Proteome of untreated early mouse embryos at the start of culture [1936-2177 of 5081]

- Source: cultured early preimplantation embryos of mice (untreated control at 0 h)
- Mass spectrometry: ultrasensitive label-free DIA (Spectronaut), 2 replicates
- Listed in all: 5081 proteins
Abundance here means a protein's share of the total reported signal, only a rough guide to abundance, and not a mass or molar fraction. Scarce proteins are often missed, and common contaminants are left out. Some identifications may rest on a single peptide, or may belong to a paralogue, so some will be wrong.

Gene,Description,Abundance (ppm),Seen in
Pdk1,"[Pyruvate dehydrogenase (acetyl-transferring)] kinase isozyme 1, mitochondrial",39,2/2
Crkl,Crk-like protein,39,2/2
Gatad2b,Transcriptional repressor p66-beta,39,2/2
Vps4b,Vacuolar protein sorting-associated protein 4B,39,2/2
Umps,Uridine 5'-monophosphate synthase,39,2/2
Spart,Spartin,39,2/2
Magoh,Protein mago nashi homolog,39,2/2
Vps51,Vacuolar protein sorting-associated protein 51 homolog,39,2/2
Ipcef1,Interactor protein for cytohesin exchange factors 1,39,2/2
Sdc1,Syndecan-1,39,2/2
Tcl1b4,Protein TCL1B4,39,2/2
Mapk8,Mitogen-activated protein kinase 8,39,2/2
Ddx41,Probable ATP-dependent RNA helicase DDX41,39,2/2
Ufm1,Ubiquitin-fold modifier 1,38,2/2
Larp4b,La-related protein 4B,38,2/2
Hdac1,Histone deacetylase 1,38,2/2
Haus5,HAUS augmin-like complex subunit 5,38,2/2
Elac2,Zinc phosphodiesterase ELAC protein 2,38,2/2
Ppp1r12a,Protein phosphatase 1 regulatory subunit 12A,38,2/2
Cap1,Adenylyl cyclase-associated protein 1,38,2/2
Psme3ip1,PSME3-interacting protein,38,2/2
Ccndbp1,Cyclin-D1-binding protein 1,38,2/2
Ttc4,Tetratricopeptide repeat protein 4,38,2/2
Snupn,Snurportin-1,38,2/2
Rpa2,Replication protein A 32 kDa subunit,38,2/2
Banf1,Barrier-to-autointegration factor,38,2/2
Psme4,Proteasome activator complex subunit 4,38,2/2
Gcat,"2-amino-3-ketobutyrate coenzyme A ligase, mitochondrial",38,2/2
Hgh1,Protein HGH1 homolog,38,2/2
Arfgef1,Brefeldin A-inhibited guanine nucleotide-exchange protein 1,38,2/2
Myo5a,Unconventional myosin-Va,38,2/2
Mtatp8,ATP synthase F(0) complex subunit 8,38,2/2
Rdh14,Retinol dehydrogenase 14,38,2/2
Srprb,Signal recognition particle receptor subunit beta,38,2/2
Pin4,Peptidyl-prolyl cis-trans isomerase NIMA-interacting 4,38,2/2
Psmc5,26S proteasome regulatory subunit 8,38,2/2
Uqcc1,Ubiquinol-cytochrome c reductase complex assembly factor 1,38,2/2
Usp4,Ubiquitin carboxyl-terminal hydrolase 4,38,2/2
Stard7,"StAR-related lipid transfer protein 7, mitochondrial",38,2/2
Rtn4,Reticulon-4,38,2/2
Sap30,Histone deacetylase complex subunit SAP30,38,2/2
Mesd,LRP chaperone MESD,38,2/2
Dhx15,ATP-dependent RNA helicase DHX15,38,2/2
Rab33b,Ras-related protein Rab-33B,38,2/2
Slc27a1,Long-chain fatty acid transport protein 1,38,2/2
Rttn,Rotatin,37,2/2
Accsl,Probable inactive 1-aminocyclopropane-1-carboxylate synthase-like protein 2,37,2/2
Atl3,Atlastin-3,37,2/2
Babam2,BRISC and BRCA1-A complex member 2,37,2/2
Pold2,DNA polymerase delta subunit 2,37,2/2
Hnrnpu,Heterogeneous nuclear ribonucleoprotein U,37,2/2
Ppp6c,Serine/threonine-protein phosphatase 6 catalytic subunit,37,2/2
Ccdc50,Coiled-coil domain-containing protein 50,37,2/2
Hspbp1,Hsp70-binding protein 1,37,2/2
Atp6v0a2,V-type proton ATPase 116 kDa subunit a 2,37,2/2
Nup54,Nuclear pore complex protein Nup54,37,2/2
Afap1l2,Actin filament-associated protein 1-like 2,37,2/2
Fbxo30,F-box only protein 30,37,2/2
Tspan6,Tetraspanin-6,37,2/2
Ern1,Serine/threonine-protein kinase/endoribonuclease IRE1,37,2/2
Me1,NADP-dependent malic enzyme,37,2/2
Bscl2,Seipin,37,2/2
Pdpr,"Pyruvate dehydrogenase phosphatase regulatory subunit, mitochondrial",37,2/2
Calcoco1,Calcium-binding and coiled-coil domain-containing protein 1,37,2/2
Dhrs13,Dehydrogenase/reductase SDR family member 13,37,2/2
Ndufs8,"NADH dehydrogenase [ubiquinone] iron-sulfur protein 8, mitochondrial",37,2/2
Grpel1,"GrpE protein homolog 1, mitochondrial",36,2/2
Bod1,Biorientation of chromosomes in cell division protein 1,36,2/2
Acadvl,"Very long-chain specific acyl-CoA dehydrogenase, mitochondrial",36,2/2
Scarb1,Scavenger receptor class B member 1,36,2/2
Pet117,"Protein PET117 homolog, mitochondrial",36,2/2
Naa15,"N-alpha-acetyltransferase 15, NatA auxiliary subunit",36,2/2
Tomm40,Mitochondrial import receptor subunit TOM40 homolog,36,2/2
Hat1,Histone acetyltransferase type B catalytic subunit,36,2/2
Ppm1a,Protein phosphatase 1A,36,2/2
Hdhd5,Haloacid dehalogenase-like hydrolase domain-containing 5,36,2/2
Naxd,ATP-dependent (S)-NAD(P)H-hydrate dehydratase,36,2/2
Cmtr1,Cap-specific mRNA (nucleoside-2'-O-)-methyltransferase 1,36,2/2
Snrpc,U1 small nuclear ribonucleoprotein C,36,2/2
Map2k1,Dual specificity mitogen-activated protein kinase kinase 1,36,2/2
Hectd3,E3 ubiquitin-protein ligase HECTD3,36,2/2
Sccpdh,Saccharopine dehydrogenase-like oxidoreductase,36,2/2
Trappc11,Trafficking protein particle complex subunit 11,36,2/2
Gmppb,Mannose-1-phosphate guanylyltransferase catalytic subunit beta,36,2/2
Ero1a,ERO1-like protein alpha,36,2/2
Dnajb6,DnaJ homolog subfamily B member 6,36,2/2
Arpc1a,Actin-related protein 2/3 complex subunit 1A,36,2/2
Cox6a1,"Cytochrome c oxidase subunit 6A1, mitochondrial",36,2/2
Golt1b,Vesicle transport protein GOT1B,36,2/2
Capn7,Calpain-7,36,2/2
Gosr2,Golgi SNAP receptor complex member 2,36,2/2
Sco1,"Protein SCO1 homolog, mitochondrial",36,2/2
Eif3e,Eukaryotic translation initiation factor 3 subunit E,36,2/2
Ctnnd1,Catenin delta-1,36,2/2
Cbr4,3-oxoacyl-[acyl-carrier-protein] reductase,36,2/2
Inppl1,"Phosphatidylinositol 3,4,5-trisphosphate 5-phosphatase 2",35,2/2
Paqr6,Membrane progestin receptor delta,35,2/2
Rere,Arginine-glutamic acid dipeptide repeats protein,35,2/2
Pfas,Phosphoribosylformylglycinamidine synthase,35,2/2
Sms,Spermine synthase,35,2/2
Cog1,Conserved oligomeric Golgi complex subunit 1,35,2/2
Gch1,GTP cyclohydrolase 1,35,2/2
Lrba,Lipopolysaccharide-responsive and beige-like anchor protein,35,2/2
Taf7,Transcription initiation factor TFIID subunit 7,35,2/2
Ndufb7,NADH dehydrogenase [ubiquinone] 1 beta subcomplex subunit 7,35,2/2
Sptbn1,"Spectrin beta chain, non-erythrocytic 1",35,2/2
Rpusd4,"Pseudouridylate synthase RPUSD4, mitochondrial",35,2/2
Ndufaf7,"Protein arginine methyltransferase NDUFAF7, mitochondrial",35,2/2
Macf1,"Microtubule-actin cross-linking factor 1, isoforms 1/2/3/4",35,2/2
Echdc1,Ethylmalonyl-CoA decarboxylase,35,2/2
Gpatch11,G patch domain-containing protein 11,35,2/2
Prdx6,Peroxiredoxin-6,35,2/2
Uba3,NEDD8-activating enzyme E1 catalytic subunit,35,2/2
Top3b,DNA topoisomerase 3-beta-1,35,2/2
Atg2a,Autophagy-related protein 2 homolog A,35,2/2
Polr1b,DNA-directed RNA polymerase I subunit RPA2,35,2/2
Inpp5k,Inositol polyphosphate 5-phosphatase K,35,2/2
Nsun2,RNA cytosine C(5)-methyltransferase NSUN2,34,2/2
Tsnax,Translin-associated protein X,34,2/2
Gng12,Guanine nucleotide-binding protein G(I)/G(S)/G(O) subunit gamma-12,34,2/2
Pik3c2a,Phosphatidylinositol 4-phosphate 3-kinase C2 domain-containing subunit alpha,34,2/2
Flad1,FAD synthase,34,2/2
Hmgcs1,"Hydroxymethylglutaryl-CoA synthase, cytoplasmic",34,2/2
Abhd10,"Palmitoyl-protein thioesterase ABHD10, mitochondrial",34,2/2
Rfc3,Replication factor C subunit 3,34,2/2
Cd2bp2,CD2 antigen cytoplasmic tail-binding protein 2,34,2/2
Wwc2,Protein WWC2,34,2/2
Cnot7,CCR4-NOT transcription complex subunit 7,34,2/2
Sbf1,Myotubularin-related protein 5,34,2/2
Snrpe,Small nuclear ribonucleoprotein E,34,2/2
Syf2,Pre-mRNA-splicing factor SYF2,34,2/2
Ddx46,Probable ATP-dependent RNA helicase DDX46,34,2/2
Ccdc97,Coiled-coil domain-containing protein 97,34,2/2
Nit2,Omega-amidase NIT2,34,2/2
Mos,Proto-oncogene serine/threonine-protein kinase mos,34,2/2
Alg5,Dolichyl-phosphate beta-glucosyltransferase,34,2/2
Wdr37,WD repeat-containing protein 37,34,2/2
Pqbp1,Polyglutamine-binding protein 1,34,2/2
Csde1,Cold shock domain-containing protein E1,34,2/2
Ano10,Anoctamin-10,34,2/2
Arrdc1,Arrestin domain-containing protein 1,34,2/2
Rad51,DNA repair protein RAD51 homolog 1,34,2/2
Fmn2,Formin-2,34,2/2
Ppp1cc,Serine/threonine-protein phosphatase PP1-gamma catalytic subunit,34,2/2
Myg1,MYG1 exonuclease,34,2/2
Pigt,GPI-anchor transamidase component PIGT,34,2/2
Anln,Anillin,34,2/2
Ciapin1,Anamorsin,34,2/2
Mff,Mitochondrial fission factor,34,2/2
Wipf2,WAS/WASL-interacting protein family member 2,34,2/2
Hccs,Holocytochrome c-type synthase,34,2/2
Gpc4,Glypican-4,33,2/2
Ms4a1,B-lymphocyte antigen CD20,33,2/2
Cul3,Cullin-3,33,2/2
Rpa3,Replication protein A 14 kDa subunit,33,2/2
Cdipt,CDP-diacylglycerol--inositol 3-phosphatidyltransferase,33,2/2
Gcn1,Stalled ribosome sensor GCN1,33,2/2
Pttg1,Securin,33,2/2
Cand2,Cullin-associated NEDD8-dissociated protein 2,33,2/2
Agpat2,1-acyl-sn-glycerol-3-phosphate acyltransferase beta,33,2/2
Kif4,Chromosome-associated kinesin KIF4,33,2/2
Dnajc9,DnaJ homolog subfamily C member 9,33,2/2
Rala,Ras-related protein Ral-A,33,2/2
Uvrag,UV radiation resistance-associated protein,33,2/2
Krt8,"Keratin, type II cytoskeletal 8",33,2/2
Trps1,Zinc finger transcription factor Trps1,33,2/2
Cog7,Conserved oligomeric Golgi complex subunit 7,33,2/2
Unc50,Protein unc-50 homolog,33,2/2
Raly,RNA-binding protein Raly,33,2/2
Pan3,PAN2-PAN3 deadenylation complex subunit Pan3,33,2/2
Armc1,Armadillo repeat-containing protein 1,33,2/2
Vamp3,Vesicle-associated membrane protein 3,33,2/2
Chd4,Chromodomain-helicase-DNA-binding protein 4,33,2/2
Txndc9,Thioredoxin domain-containing protein 9,32,2/2
Pold3,DNA polymerase delta subunit 3,32,2/2
Mogs,Mannosyl-oligosaccharide glucosidase,32,2/2
Hnrnpa3,Heterogeneous nuclear ribonucleoprotein A3,32,2/2
Amn1,Protein AMN1 homolog,32,2/2
Smad3,Mothers against decapentaplegic homolog 3,32,2/2
Rabif,Guanine nucleotide exchange factor MSS4,32,2/2
Rpl10,Large ribosomal subunit protein uL16,32,2/2
Trappc4,Trafficking protein particle complex subunit 4,32,2/2
Cbx1,Chromobox protein homolog 1,32,2/2
Acot3,Acyl-coenzyme A thioesterase 3,32,2/2
Lhpp,Phospholysine phosphohistidine inorganic pyrophosphate phosphatase,32,2/2
Pdap1,28 kDa heat- and acid-stable phosphoprotein,32,2/2
Trip13,Pachytene checkpoint protein 2 homolog,32,2/2
Erlec1,Endoplasmic reticulum lectin 1,32,2/2
Sec61a1,Protein transport protein Sec61 subunit alpha isoform 1,32,2/2
Nup98,Nuclear pore complex protein Nup98-Nup96,32,2/2
Elavl1,ELAV-like protein 1,32,2/2
Tk2,"Thymidine kinase 2, mitochondrial",32,2/2
Cpped1,Serine/threonine-protein phosphatase CPPED1,32,2/2
Flna,Filamin-A,32,2/2
Ankrd17,Ankyrin repeat domain-containing protein 17,32,2/2
Tmem30a,Cell cycle control protein 50A,32,2/2
Wtap,Pre-mRNA-splicing regulator WTAP,32,2/2
Wdr11,WD repeat-containing protein 11,32,2/2
Camkmt,Calmodulin-lysine N-methyltransferase,32,2/2
Clcn5,H(+)/Cl(-) exchange transporter 5,32,2/2
Tusc2,Tumor suppressor candidate 2,32,2/2
Ap3m1,AP-3 complex subunit mu-1,32,2/2
Rpl32,Large ribosomal subunit protein eL32,32,2/2
Fbxw11,F-box/WD repeat-containing protein 11,32,2/2
Fig4,Polyphosphoinositide phosphatase,32,2/2
Ndufb9,NADH dehydrogenase [ubiquinone] 1 beta subcomplex subunit 9,32,2/2
Cog3,Conserved oligomeric Golgi complex subunit 3,32,2/2
Sh3glb1,Endophilin-B1,31,2/2
Ergic2,Endoplasmic reticulum-Golgi intermediate compartment protein 2,31,2/2
Tspyl4,Testis-specific Y-encoded-like protein 4,31,2/2
Lztfl1,Leucine zipper transcription factor-like protein 1,31,2/2
Tpx2,Targeting protein for Xklp2,31,2/2
Sirt2,NAD-dependent protein deacetylase sirtuin-2,31,2/2
Hikeshi,Protein Hikeshi,31,2/2
Gpcpd1,Glycerophosphocholine phosphodiesterase GPCPD1,31,2/2
Ppan,Suppressor of SWI4 1 homolog,31,1/2
Pdcd10,Programmed cell death protein 10,31,2/2
Dnajb3,DnaJ homolog subfamily B member 3,31,2/2
Retreg3,Reticulophagy regulator 3,31,2/2
Pole3,DNA polymerase epsilon subunit 3,31,2/2
Mlycd,"Malonyl-CoA decarboxylase, mitochondrial",31,2/2
Pex11b,Peroxisomal membrane protein 11B,31,2/2
Hddc2,5'-deoxynucleotidase HDDC2,31,2/2
Rrm1,Ribonucleoside-diphosphate reductase large subunit,31,2/2
Ube4b,Ubiquitin conjugation factor E4 B,31,2/2
Tpm3,Tropomyosin alpha-3 chain,31,2/2
Sgf29,SAGA-associated factor 29,31,2/2
Rfc2,Replication factor C subunit 2,31,2/2
Pip4p1,"Type 1 phosphatidylinositol 4,5-bisphosphate 4-phosphatase",31,2/2
Lmnb1,Lamin-B1,31,2/2
Cfap20,Cilia- and flagella-associated protein 20,31,2/2
Tsn,Translin,31,2/2
Kyat3,Kynurenine--oxoglutarate transaminase 3,31,2/2
Gpt2,Alanine aminotransferase 2,31,2/2
Map2k2,Dual specificity mitogen-activated protein kinase kinase 2,31,2/2
Cdt1,DNA replication factor Cdt1,31,2/2
Mastl,Serine/threonine-protein kinase greatwall,31,2/2
Entpd2,Ectonucleoside triphosphate diphosphohydrolase 2,31,2/2
Mtmr9,Myotubularin-related protein 9,31,2/2
Romo1,Reactive oxygen species modulator 1,31,2/2
Mpc1,Mitochondrial pyruvate carrier 1,31,2/2
Ppif,"Peptidyl-prolyl cis-trans isomerase F, mitochondrial",31,2/2